Title: Danio rerio ADP-sugar pyrophosphatase (nudt5) [Q6IQ66]

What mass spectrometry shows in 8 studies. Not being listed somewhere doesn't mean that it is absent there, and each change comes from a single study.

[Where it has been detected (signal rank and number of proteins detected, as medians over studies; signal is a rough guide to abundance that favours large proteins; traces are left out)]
eye: #1100 of 2700 (1 study)
ventricle: #1600 of 5000 (1 study)
endothelial cells: #1000 of 2000 (1 study)
liver: #1700 of 5200 (1 study)
atrium: #1800 of 5300 (1 study)
embryo: #1700 of 3800 (1 study)
larval trunk: #2300 of 5700 (1 study)
PAC2 cells: #2500 of 6400 (1 study)
sperm: #3000 of 4700 (1 study)